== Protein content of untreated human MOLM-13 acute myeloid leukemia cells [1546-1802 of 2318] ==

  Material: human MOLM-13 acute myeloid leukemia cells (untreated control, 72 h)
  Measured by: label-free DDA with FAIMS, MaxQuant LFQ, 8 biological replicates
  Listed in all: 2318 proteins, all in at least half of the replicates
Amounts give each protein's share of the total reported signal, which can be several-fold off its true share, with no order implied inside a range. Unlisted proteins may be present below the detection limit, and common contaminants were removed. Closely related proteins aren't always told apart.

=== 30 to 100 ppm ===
  ABCB10 [Q9NRK6]
  ABHD16A [O95870]
  ABHD17B [Q5VST6]
  ACADM [P11310]
  ADNP [Q9H2P0]
  AFG2A [Q8NB90]
  AFG2B [Q9BVQ7]
  AGA [P20933]
  AKAP8 [O43823]
  ALDH1B1 [P30837]
  ALDH1L2 [Q3SY69]
  ANAPC1 [Q9H1A4]
  ANAPC7 [Q9UJX3]
  ANKHD1 [Q8IWZ3]
  ANXA1 [P04083]
  ANXA6 [P08133]
  AP1S1 [P61966]
  AP2A2 [O94973]
  AP3B1 [O00203]
  APAF1 [O14727]
  APEH [P13798]
  ARFGEF1 [Q9Y6D6]
  ARHGEF18 [Q6ZSZ5]
  ARID2 [Q68CP9]
  ASCC3 [Q8N3C0]
  ASF1B [Q9NVP2]
  ATG3 [Q9NT62]
  ATP13A1 [Q9HD20]
  ATP5MF [P56134]
  ATP6V1C1 [P21283]
  BCKDHA [P12694]
  BCL11A [Q9H165]
  BIN2 [Q9UBW5]
  BLVRA [P53004]
  BLVRB [P30043]
  BZW1 [Q7L1Q6]
  CARS2 [Q9HA77]
  CASP1 [P29466]
  CBFB [Q13951]
  CC2D1A [Q6P1N0]
  CCDC6 [Q16204]
  CHD8 [Q9HCK8]
  CIAO1 [O76071]
  CLASP2 [O75122]
  CLN6 [Q9NWW5]
  CLPX [O76031]
  CNOT6L [Q96LI5]
  CNPY3 [Q9BT09]
  COPG2 [Q9UBF2]
  COQ5 [Q5HYK3]
  CPD [O75976]
  CPNE2 [Q96FN4]
  CPT2 [P23786]
  CSK [P41240]
  CSTF2T [Q9H0L4]
  CTR9 [Q6PD62]
  DDI2 [Q5TDH0]
  DDX27 [Q96GQ7]
  DDX31 [Q9H8H2]
  DDX50 [Q9BQ39]
  DDX51 [Q8N8A6]
  DHX16 [O60231]
  DHX8 [Q14562]
  DNAJC11 [Q9NVH1]
  DNAJC8 [O75937]
  DNAJC9 [Q8WXX5]
  DPP9 [Q86TI2]
  DUS3L [Q96G46]
  EDC3 [Q96F86]
  EEA1 [Q15075]
  EEFSEC [P57772]
  EHD4 [Q9H223]
  EHMT2 [Q96KQ7]
  EIF2B5 [Q13144]
  EIF4G2 [P78344]
  ELMO1 [Q92556]
  EMC7 [Q9NPA0]
  EML4 [Q9HC35]
  EXOC4 [Q96A65]
  EZH2 [Q15910]
  FAM107B [Q9H098]
  FDXR [P22570]
  GATAD2A [Q86YP4]
  GATAD2B [Q8WXI9]
  GID8 [Q9NWU2]
  GLRX3 [O76003]
  GNL3 [Q9BVP2]
  GTF3C1 [Q12789]
  GTF3C4 [Q9UKN8]
  HDAC3 [O15379]
  HERC4 [Q5GLZ8]
  HMGCS1 [Q01581]
  HNRNPAB [Q99729]
  HSPA4L [O95757]
  HVCN1 [Q96D96]
  INTS13 [Q9NVM9]
  INTS3 [Q68E01]
  IPO11 [Q9UI26]
  IRF8 [Q02556]
  ITGB1 [P05556]
  KLF16 [Q9BXK1]
  L2HGDH [Q9H9P8]
  LAT2 [Q9GZY6]
  LIG3 [P49916]
  LIMA1 [Q9UHB6]
  LNPEP [Q9UIQ6]
  LRSAM1 [Q6UWE0]
  MAP3K20 [Q9NYL2]
  MAPK1 [P28482]
  MARK2 [Q7KZI7]
  MAVS [Q7Z434]
  MBLAC2 [Q68D91]
  MBOAT7 [Q96N66]
  MCCC2 [Q9HCC0]
  MCRIP2 [Q9BUT9]
  MEPCE [Q7L2J0]
  MFN2 [O95140]
  MPG [P29372]
  MRPL13 [Q9BYD1]
  MRPL19 [P49406]
  MRPL44 [Q9H9J2]
  MRPL57 [Q9BQC6]
  MRPS16 [Q9Y3D3]
  MRPS24 [Q96EL2]
  MRPS27 [Q92552]
  MSH6 [P52701]
  MTHFD1L [Q6UB35]
  MTREX [P42285]
  NAA50 [Q9GZZ1]
  NADSYN1 [Q6IA69]
  NCBP2 [P52298]
  NCOR1 [O75376]
  NDC1 [Q9BTX1]
  NELFE [P18615]
  NGDN [Q8NEJ9]
  NHERF1 [O14745]
  NIFK [Q9BYG3]
  NOL7 [Q9UMY1]
  NOP14 [P78316]
  NSD3 [Q9BZ95]
  NT5C2 [P49902]
  NTMT1 [Q9BV86]
  NXF1 [Q9UBU9]
  OARD1 [Q9Y530]
  OAT [P04181]
  OGFR [Q9NZT2]
  OGT [O15294]
  OPLAH [O14841]
  OTUD6B [Q8N6M0]
  OVCA2 [Q8WZ82]
  P3H1 [Q32P28]
  PAIP1 [Q9H074]
  PAPOLA/PAPOLB [P51003]
  PBDC1 [Q9BVG4]
  PDAP1 [Q13442]
  PDIA5 [Q14554]
  PELO [Q9BRX2]
  PELP1 [Q8IZL8]
  PLCB3 [Q01970]
  PLCG2 [P16885]
  PLXNB2 [O15031]
  PNO1 [Q9NRX1]
  PNPLA6 [Q8IY17]
  POLR2C [P19387]
  POLR3E [Q9NVU0]
  POLRMT [O00411]
  PPM1F [P49593]
  PPP3CA [Q08209]
  PPP4R2 [Q9NY27]
  PQBP1 [O60828]
  PRPSAP2 [O60256]
  PRRC2C [Q9Y520]
  PSMB10 [P40306]
  PTPRC [P08575]
  PYM1 [Q9BRP8]
  RAB11FIP1 [Q6WKZ4]
  RAB44 [Q7Z6P3]
  RAD23A [P54725]
  RAD50 [Q92878]
  RB1 [P06400]
  RBM22 [Q9NW64]
  RFC2 [P35250]
  RFC5 [P40937]
  RIF1 [Q5UIP0]
  RNF31 [Q96EP0]
  RNGTT [O60942]
  RPL18A [Q02543]
  RPS23 [P62266]
  RRP1 [P56182]
  SCFD1 [Q8WVM8]
  SCFD2 [Q8WU76]
  SEPTIN9 [Q9UHD8]
  SH3KBP1 [Q96B97]
  SLC43A1 [O75387]
  SLC44A1 [Q8WWI5]
  SMU1 [Q2TAY7]
  SNAP23 [O00161]
  SNRPE [P62304]
  SNX1 [Q13596]
  SNX6 [Q9UNH7]
  SPTLC1 [O15269]
  SRP14 [P37108]
  STAT6 [P42226]
  STK26 [Q9P289]
  STRN [O43815]
  STX18 [Q9P2W9]
  SUCLA2 [Q9P2R7]
  SUMF2 [Q8NBJ7]
  SWAP70 [Q9UH65]
  SYTL1 [Q8IYJ3]
  TAOK3 [Q9H2K8]
  TBCD [Q9BTW9]
  TBCE [Q15813]
  TERF2IP [Q9NYB0]
  THADA [Q6YHU6]
  THOC1 [Q96FV9]
  TM9SF2 [Q99805]
  TM9SF3 [Q9HD45]
  TNKS1BP1 [Q9C0C2]
  TOMM34 [Q15785]
  TOMM70 [O94826]
  TOR1AIP1 [Q5JTV8]
  TRIP13 [Q15645]
  TRMT2A [Q8IZ69]
  TRMT6 [Q9UJA5]
  TTC27 [Q6P3X3]
  TTC4 [O95801]
  UBE2O [Q9C0C9]
  UBE2T [Q9NPD8]
  UBE3A [Q05086]
  UBE4B [O95155]
  UBR7 [Q8N806]
  UBXN7 [O94888]
  UCHL5 [Q9Y5K5]
  UHRF2 [Q96PU4]
  UQCC4 [Q4G0I0]
  URB2 [Q14146]
  UTP14A [Q9BVJ6]
  UTP3 [Q9NQZ2]
  UTP4 [Q969X6]
  UTRN [P46939]
  VBP1 [P61758]
  VCPIP1 [Q96JH7]
  VPS13C [Q709C8]
  VPS26A [O75436]
  VPS28 [Q9UK41]
  VPS33A [Q96AX1]
  VPS51 [Q9UID3]
  WAPL [Q7Z5K2]
  WBP11 [Q9Y2W2]
  WDR33 [Q9C0J8]
  WDR36 [Q8NI36]
  WDR81 [Q562E7]
  WDR82 [Q6UXN9]
  WNK1 [Q9H4A3]
  XPO4 [Q9C0E2]
  XPO6 [Q96QU8]